== Rapgef6 – Rap guanine nucleotide exchange factor 6 in Rattus norvegicus ==

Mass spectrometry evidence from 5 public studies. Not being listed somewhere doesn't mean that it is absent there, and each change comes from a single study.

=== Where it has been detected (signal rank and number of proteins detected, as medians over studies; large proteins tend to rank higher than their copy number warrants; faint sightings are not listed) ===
INS-1E cells	rank 5300 of 10000 (1 study)
neurointermediate lobe of pituitary	rank 4700 of 7800 (1 study)
hippocampus	rank 5200 of 8500 (2 studies, 4800 to 5700)

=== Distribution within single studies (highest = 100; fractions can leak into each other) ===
fractions of INS-1E cells: cytoplasm 100, whole 36, membranes 11, nucleus 7

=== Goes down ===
thapsigargin 200 nM (24 h) vs untreated [rat INS-1E insulinoma cells]: 1.3-fold (n=2)

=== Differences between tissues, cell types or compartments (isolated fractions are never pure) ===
cytoplasm vs total lysate [Rattus norvegicus INS-1E cells]: 2.1-fold higher (n=3)
membrane fraction vs total lysate [Rattus norvegicus INS-1E cells]: 3.9-fold lower (n=3)